# Proteome of FACS-sorted muscle stem cells from hind limb muscles of young sham-operated mice (rows 1–255 of 4855)

Muscle stem cells (satellite cells) were sorted by flow cytometry as live α7-integrin-positive cells negative for Sca-1, CD11b, CD31 and CD45. They came from enzymatically dissociated hind limb muscles of young male C57BL/6J mice 21 days after a sham operation. Sham surgery is the control for unilateral sciatic nerve transection, which denervates the lower hind limb muscles.

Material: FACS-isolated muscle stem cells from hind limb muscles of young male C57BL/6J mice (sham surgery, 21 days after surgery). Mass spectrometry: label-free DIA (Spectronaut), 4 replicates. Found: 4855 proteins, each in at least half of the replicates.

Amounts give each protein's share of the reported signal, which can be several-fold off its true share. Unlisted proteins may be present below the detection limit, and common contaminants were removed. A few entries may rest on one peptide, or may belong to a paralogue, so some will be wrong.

H4c1: 19000 ppm; Hist2h2aa1: 14000 ppm; Acta2: 14000 ppm; H1-0: 14000 ppm; Uba52: 11000 ppm; Gapdh: 9700 ppm; Gng5: 9100 ppm; Ddb1: 9100 ppm; H2bc7: 8500 ppm; Lmna: 8200 ppm; Jup: 7400 ppm; Gstm1: 7200 ppm; Atp5f1a: 7200 ppm; H1-5: 7200 ppm; H1-3: 6500 ppm; Anxa5: 6100 ppm.
Vim: 5800 ppm; Eef1a1: 5700 ppm; Myh4: 5600 ppm; Atp5f1b: 5400 ppm; Hsp90ab1: 4800 ppm; Slc25a5: 4100 ppm; Lmnb1: 3900 ppm; Akr1b1: 3900 ppm; Des: 3800 ppm; Hspa8: 3600 ppm; Ppia: 3600 ppm; Hmgb1: 3600 ppm; Lamc1: 3600 ppm; Atp2a1: 3400 ppm; Anxa2: 3400 ppm; Anxa6: 3300 ppm.
Myl3: 3200 ppm; Calm1: 3200 ppm; Ckm: 3200 ppm; Mdh1: 3100 ppm; Hspa1l: 3100 ppm; Prdx1: 3100 ppm; Lmnb2: 3000 ppm; Hnrnpu: 3000 ppm; Lama2: 2900 ppm; H1-2: 2900 ppm; Ahcy: 2900 ppm; Psmd7: 2900 ppm; Lama1: 2800 ppm; Pdia3: 2800 ppm; Mdh2: 2600 ppm; Sod1: 2600 ppm.
Ran: 2600 ppm; Cavin1: 2600 ppm; Dpysl2: 2600 ppm; Tubb4b: 2600 ppm; Ywhag: 2600 ppm; H2az1/H2az2: 2500 ppm; Rab17: 2400 ppm; Hnrnpa2b1: 2400 ppm; Dusp3: 2300 ppm; Pkm: 2300 ppm; Lamb1: 2200 ppm; Macroh2a1: 2200 ppm; Lamb2: 2200 ppm; Aldoa: 2200 ppm; Crip1: 2100 ppm; Cavin2: 2100 ppm.
Hsp90b1: 2100 ppm; Calr: 2100 ppm; Ywhaz: 2100 ppm; H3c2: 2100 ppm; Crip2: 2100 ppm; Ldha: 2000 ppm; Hnrnpa3: 2000 ppm; H1-1: 2000 ppm; Park7: 2000 ppm; Ehd2: 2000 ppm; S100a6: 1900 ppm; Atp5pf: 1900 ppm; Eno1: 1900 ppm; Nid1: 1900 ppm; Cript: 1900 ppm; Aco2: 1800 ppm.
S100a10: 1800 ppm; Ehd1: 1800 ppm; Hnrnpk: 1800 ppm; Aldh2: 1800 ppm; Ncl: 1700 ppm; Slc25a4: 1700 ppm; Myh1: 1700 ppm; Pan2: 1600 ppm; Ptms: 1600 ppm; Dcp1a: 1600 ppm; Myl1: 1500 ppm; Hnrnpab: 1500 ppm; Cav1: 1500 ppm; Myh3: 1500 ppm; Eef2: 1500 ppm; Dlat: 1500 ppm.
Acta1: 1500 ppm; Pgk1: 1500 ppm; Hsd11b1: 1500 ppm; Myh11: 1400 ppm; Cs: 1400 ppm; Ptma: 1400 ppm; Srsf2: 1400 ppm; Cfl1: 1400 ppm; Ddx39b: 1400 ppm; Rps16: 1400 ppm; Septin7: 1300 ppm; Pvalb: 1300 ppm; Hspe1: 1300 ppm; Flna: 1300 ppm; Lgals1: 1300 ppm; Gsn: 1300 ppm.
Pkp4: 1300 ppm; Tagln2: 1300 ppm; Pebp1: 1300 ppm; Arhgdia: 1300 ppm; Sfpq: 1300 ppm; Atp1a2: 1300 ppm; Dnajc14: 1200 ppm, found in 3 of 4; Prdx6: 1200 ppm; Myh8: 1200 ppm; Rpl27: 1200 ppm; Fus: 1200 ppm; Tubb2a: 1200 ppm; Hdgf: 1200 ppm; Dpysl4: 1200 ppm; Atxn1: 1200 ppm; Dld: 1200 ppm.
Tmed2: 1200 ppm; Rps3a: 1200 ppm; Myh10: 1200 ppm; Actbl2: 1200 ppm; Khsrp: 1100 ppm; Hspa5: 1100 ppm; Myh9: 1100 ppm; Tpi1: 1100 ppm; Tpm1: 1100 ppm; Atp5me: 1100 ppm; Atp5pd: 1100 ppm; Mecp2: 1100 ppm; Hnrnpm: 1100 ppm; Srsf3: 1100 ppm; Hnrnpd: 1100 ppm; Etfb: 1100 ppm.
Got2: 1100 ppm; Atp5f1c: 1100 ppm; Rdx: 1100 ppm; Pdhb: 1000 ppm; Casq1: 1000 ppm; Vcl: 1000 ppm; Vdac2: 1000 ppm; Usf2: 1000 ppm; Myh7: 1000 ppm; Tpm3: 1000 ppm; Rps9: 1000 ppm; Apex1: 1000 ppm; Serpinb6: 1000 ppm; Ddx17: 1000 ppm; Hnrnpc: 990 ppm; Hadhb: 990 ppm.
Npm1: 980 ppm; Actn4: 970 ppm; Smc3: 970 ppm; Rps18: 960 ppm; Rbmx: 960 ppm; Myl6b: 960 ppm; Cltc: 950 ppm; Rps25: 950 ppm; Ywhae: 940 ppm; Hnrnpl: 940 ppm; Atp5po: 940 ppm; Gnb2: 930 ppm; Noc3l: 920 ppm; Btg3: 920 ppm; Rps14: 920 ppm; Tpm4: 920 ppm.
Ddx21: 900 ppm; Ephx1: 900 ppm; Tppp3: 900 ppm; Hint1: 890 ppm; Esyt2: 890 ppm; Ndrg2: 890 ppm; Srsf4: 880 ppm; Flnc: 880 ppm; Rpsa: 880 ppm; Marcks: 870 ppm; Sntb2: 870 ppm; Prdx2: 860 ppm; Rap1a: 860 ppm; Tubb5: 850 ppm; Tkt: 850 ppm; Nelfe: 850 ppm.
Txn: 850 ppm; Calu: 850 ppm; Hp1bp3: 830 ppm; Prdx5: 830 ppm; Myl6: 830 ppm; Rps6: 830 ppm; Uba1: 820 ppm; Tpm2: 820 ppm; Lasp1: 810 ppm; Acat1: 810 ppm; Hdgfl3: 810 ppm; Ssrp1: 800 ppm; Slc25a3: 800 ppm; Rplp2: 790 ppm; Stard10: 790 ppm; Cox5b: 790 ppm.
Myl12b: 790 ppm; Idh2: 790 ppm; Mtco2: 790 ppm; Msn: 780 ppm; Rplp0: 780 ppm; Pcbp1: 780 ppm; Cnn3: 780 ppm; Septin9: 770 ppm; Tmpo: 770 ppm; Actn1: 770 ppm; Arpc1a: 770 ppm; Snu13: 770 ppm; Myh6: 770 ppm; P4hb: 760 ppm; Vps72: 760 ppm; Myo1c: 750 ppm.
Itgb1: 750 ppm; Ddx5: 750 ppm; Serpinh1: 750 ppm; Ptbp1: 750 ppm; Taldo1: 750 ppm; Rps15a: 740 ppm; Srsf1: 740 ppm; Cycs: 740 ppm; Gstp1: 740 ppm; Cfl2: 740 ppm; Hnrnpul2: 730 ppm; Aoc3: 730 ppm; Prdm16: 730 ppm; Hnrnpa1: 730 ppm; Rps13: 720 ppm; Pcbp2: 720 ppm.
Rpn1: 710 ppm; Uqcrc1: 710 ppm; Rps3: 710 ppm; Rpl8: 710 ppm; Rpl26: 710 ppm; Srsf7: 710 ppm; Ywhab: 710 ppm; Trim28: 710 ppm; Tubb2b: 710 ppm; Dhx9: 710 ppm; Fabp4: 710 ppm; Sarnp: 710 ppm; Ppib: 710 ppm; Hspa9: 710 ppm; Rbbp4: 710 ppm.

Histones, lamins, vimentin and glycolytic and heat-shock proteins lead the list, as expected for small quiescent nucleated cells. Laminin α2 and γ1, parts of the basal lamina that surrounds the stem cell niche, are also prominent. Myofiber proteins such as the fast-fiber myosin-4 and SERCA1 and creatine kinase M are detected at high levels and likely come from myofiber fragments carried through sorting, not from the stem cells themselves. The study describes its proteomics replicates as technical replicates, so they do not represent independent animals.